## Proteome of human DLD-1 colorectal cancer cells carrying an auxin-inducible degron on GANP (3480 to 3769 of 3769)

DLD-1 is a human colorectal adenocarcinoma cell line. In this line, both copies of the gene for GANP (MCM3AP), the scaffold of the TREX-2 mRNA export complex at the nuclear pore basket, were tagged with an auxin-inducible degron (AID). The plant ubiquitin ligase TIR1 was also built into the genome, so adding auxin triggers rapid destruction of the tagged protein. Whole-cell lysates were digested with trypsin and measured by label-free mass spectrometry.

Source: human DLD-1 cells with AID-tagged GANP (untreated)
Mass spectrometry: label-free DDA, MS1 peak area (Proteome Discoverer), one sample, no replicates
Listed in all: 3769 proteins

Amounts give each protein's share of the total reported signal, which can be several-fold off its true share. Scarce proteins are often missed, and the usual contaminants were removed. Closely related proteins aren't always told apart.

| gene name | share (ppm) |
| --- | --- |
| EPB41L5 | 2.7 |
| CAAP1 | 2.7 |
| SCLY | 2.7 |
| ABLIM1 | 2.7 |
| TRRAP | 2.7 |
| IRF2BPL | 2.6 |
| METTL13 | 2.6 |
| FAM83B | 2.6 |
| SHCBP1 | 2.6 |
| AFF4 | 2.6 |
| VAC14 | 2.6 |
| RFX1 | 2.6 |
| DSN1 | 2.6 |
| GTPBP6 | 2.6 |
| ANKHD1 | 2.6 |
| AHR | 2.6 |
| CDK6 | 2.6 |
| RANBP6 | 2.6 |
| ZZEF1 | 2.6 |
| VCPIP1 | 2.6 |
| TFAP4 | 2.6 |
| NR2C2AP | 2.5 |
| IRAK4 | 2.5 |
| CCDC25 | 2.5 |
| COQ6 | 2.5 |
| TAF4 | 2.5 |
| C1orf198 | 2.5 |
| PAF1 | 2.5 |
| PPP6R2 | 2.5 |
| RBM45 | 2.5 |
| EHBP1 | 2.5 |
| TGFB2 | 2.5 |
| ARMC1 | 2.5 |
| STAM2 | 2.4 |
| INPP1 | 2.4 |
| AKAP1 | 2.4 |
| WASHC2A | 2.4 |
| FANCI | 2.4 |
| CHD1 | 2.4 |
| LRP10 | 2.4 |
| BCL2L15 | 2.4 |
| DNAJB6 | 2.4 |
| TRMT2A | 2.4 |
| TRIM24 | 2.4 |
| MSH3 | 2.4 |
| FOXRED1 | 2.4 |
| RABEP1 | 2.4 |
| CRABP2 | 2.4 |
| ZBTB7B | 2.4 |
| RAB4A | 2.4 |
| NAGLU | 2.3 |
| GSK3A | 2.3 |
| RXRB | 2.3 |
| KCTD5 | 2.3 |
| RNF213 | 2.3 |
| TRMT61B | 2.3 |
| FLVCR1 | 2.3 |
| GLB1L2 | 2.3 |
| HAUS7 | 2.3 |
| KANK2 | 2.3 |
| H3-3A | 2.3 |
| DLGAP4 | 2.2 |
| CFAP20 | 2.2 |
| LDLR | 2.2 |
| PALM2AKAP2 | 2.2 |
| CPSF4 | 2.2 |
| COG6 | 2.2 |
| SMARCD1 | 2.2 |
| NSD2 | 2.2 |
| DNAJC1 | 2.2 |
| TRAFD1 | 2.2 |
| CPPED1 | 2.2 |
| SMN1 | 2.2 |
| TAOK1 | 2.1 |
| SORL1 | 2.1 |
| NUDT12 | 2.1 |
| MAP3K7 | 2.1 |
| POLB | 2.1 |
| BUD23 | 2.1 |
| MIOS | 2.1 |
| TMEM126A | 2.1 |
| PPP2R2D | 2.1 |
| ARID2 | 2.1 |
| KIF20A | 2.1 |
| TFDP1 | 2.1 |
| ZC3HAV1L | 2 |
| NFRKB | 2 |
| HOOK3 | 2 |
| BCKDHB | 2 |
| SPAST | 2 |
| FASTKD5 | 2 |
| MIEN1 | 2 |
| PSMG2 | 2 |
| PHRF1 | 2 |
| TBC1D5 | 2 |
| APOBEC3B | 2 |
| INTS7 | 2 |
| AGMAT | 1.9 |
| PCF11 | 1.9 |
| PRR3 | 1.9 |
| BCL9L | 1.9 |
| EZH2 | 1.9 |
| FAM114A2 | 1.9 |
| ARFGEF1 | 1.9 |
| FTO | 1.9 |
| GPAT4 | 1.9 |
| SNRNP27 | 1.9 |
| FAM111A | 1.9 |
| UBE2D1 | 1.8 |
| LRRFIP2 | 1.8 |
| INTS9 | 1.8 |
| SIGIRR | 1.8 |
| GPD1L | 1.8 |
| FBXO30 | 1.7 |
| ACOT8 | 1.7 |
| BRAT1 | 1.7 |
| FNTA | 1.7 |
| MRPL18 | 1.7 |
| BCKDK | 1.7 |
| SMARCD2 | 1.7 |
| RBFOX2 | 1.7 |
| LNPEP | 1.7 |
| EFNB1 | 1.7 |
| CXCL5 | 1.7 |
| RAB11FIP5 | 1.7 |
| ERCC2 | 1.7 |
| DMD | 1.7 |
| WDR13 | 1.7 |
| PPFIBP2 | 1.7 |
| MED25 | 1.7 |
| SMAD3 | 1.7 |
| PNISR | 1.7 |
| ARHGEF12 | 1.6 |
| KIFC1 | 1.6 |
| MPLKIP | 1.6 |
| CASTOR1 | 1.6 |
| OSBPL10 | 1.6 |
| SCAF8 | 1.6 |
| SLC39A10 | 1.6 |
| HAUS3 | 1.6 |
| LAMB3 | 1.6 |
| MPP7 | 1.6 |
| PI4KB | 1.6 |
| MFN2 | 1.5 |
| RPL26 | 1.5 |
| MYD88 | 1.5 |
| PLA2G15 | 1.5 |
| MYO5A | 1.5 |
| ARL2 | 1.5 |
| MED12 | 1.5 |
| HACL1 | 1.5 |
| UBAC2 | 1.5 |
| RBBP5 | 1.5 |
| C14orf119 | 1.5 |
| NUMB | 1.5 |
| ARL6IP4 | 1.5 |
| RAMAC | 1.4 |
| STK25 | 1.4 |
| USP36 | 1.4 |
| NEDD4 | 1.4 |
| RABGEF1 | 1.4 |
| RAF1 | 1.4 |
| PCNX4 | 1.4 |
| EIF4ENIF1 | 1.4 |
| ZNF185 | 1.4 |
| ABAT | 1.4 |
| RNF170 | 1.4 |
| ALPP | 1.4 |
| CCDC186 | 1.4 |
| MICAL1 | 1.4 |
| RIGI | 1.4 |
| NAA30 | 1.4 |
| PBRM1 | 1.3 |
| RAC2 | 1.3 |
| OSBPL3 | 1.3 |
| SCEL | 1.3 |
| NME7 | 1.3 |
| HSPA2 | 1.3 |
| CCDC117 | 1.3 |
| FYN | 1.3 |
| GNAI1 | 1.3 |
| TGFBRAP1 | 1.3 |
| ATP6V0A2 | 1.3 |
| SERINC5 | 1.2 |
| MED20 | 1.2 |
| GTPBP1 | 1.2 |
| IRS1 | 1.2 |
| ZFYVE16 | 1.2 |
| SULT1A4 | 1.2 |
| PRKD2 | 1.2 |
| BRD1 | 1.2 |
| SCRN3 | 1.2 |
| MRM3 | 1.2 |
| LEO1 | 1.2 |
| NIPBL | 1.2 |
| RBCK1 | 1.2 |
| PTPN9 | 1.2 |
| MTARC2 | 1.2 |
| GSTCD | 1.2 |
| ATR | 1.2 |
| YTHDC2 | 1.1 |
| CACUL1 | 1.1 |
| POU2F1 | 1.1 |
| SMAD2 | 1.1 |
| HMGCL | 1.1 |
| MANBA | 1.1 |
| ERBB2 | 1.1 |
| NEK7 | 1.1 |
| CTSH | 1.1 |
| AKAP9 | 1.1 |
| ATF1 | 1.1 |
| ATRX | 1.1 |
| ARHGEF5 | 1.1 |
| WDR70 | 1.1 |
| ALG2 | 1.1 |
| GALNT6 | 1.1 |
| SERPINB8 | 1.1 |
| PNPLA2 | 1.1 |
| FOCAD | 1.1 |
| GPX1 | 1.1 |
| HDAC3 | 1.1 |
| IFI30 | 1 |
| KIT | 1 |
| CDKAL1 | 1 |
| RANBP9 | 1 |
| NEDD4L | 1 |
| LAMC1 | 0.99 |
| POLR2J | 0.98 |
| SEPTIN6 | 0.97 |
| IBA57 | 0.97 |
| ATP11B | 0.97 |
| CC2D1A | 0.95 |
| TACC3 | 0.94 |
| METTL2B | 0.94 |
| PKP4 | 0.94 |
| DHRS1 | 0.93 |
| ALG1 | 0.93 |
| PEX19 | 0.91 |
| SPAG1 | 0.91 |
| PDIA5 | 0.91 |
| TRMT5 | 0.9 |
| SMYD4 | 0.87 |
| PTP4A2 | 0.87 |
| WRNIP1 | 0.86 |
| VPS11 | 0.85 |
| ZCRB1 | 0.84 |
| PIK3C3 | 0.84 |
| TBK1 | 0.83 |
| ALDH1L1 | 0.82 |
| KNL1 | 0.82 |
| NFAT5 | 0.81 |
| CHTF8 | 0.8 |
| CTU2 | 0.8 |
| PITPNA | 0.79 |
| DNAAF2 | 0.78 |
| SFXN4 | 0.78 |
| TJP3 | 0.76 |
| DAXX | 0.76 |
| GTF2H1 | 0.75 |
| SMG1 | 0.69 |
| RGPD5 | 0.67 |
| CREBBP | 0.67 |
| INPP4B | 0.66 |
| POLR1F | 0.66 |
| FGD3 | 0.65 |
| EPPK1 | 0.64 |
| ZKSCAN1 | 0.63 |
| MAZ | 0.6 |
| B4GAT1 | 0.6 |
| CDC42EP4 | 0.6 |
| CYFIP2 | 0.58 |
| DCAF11 | 0.57 |
| AGPAT2 | 0.55 |
| NOL10 | 0.54 |
| MBLAC2 | 0.54 |
| USP11 | 0.54 |
| SOWAHC | 0.52 |
| HSP90AA4P | 0.51 |
| CDK12 | 0.48 |
| SPATS2L | 0.48 |
| CUX1 | 0.44 |
| GMIP | 0.43 |
| HMGN4 | 0.43 |
| BUB1B | 0.39 |
| OPTN | 0.37 |
| CROCC | 0.33 |
| ERBIN | 0.32 |
| GATM | 0.24 |
| NCKIPSD | 0.19 |
| EPHB2 | 0.17 |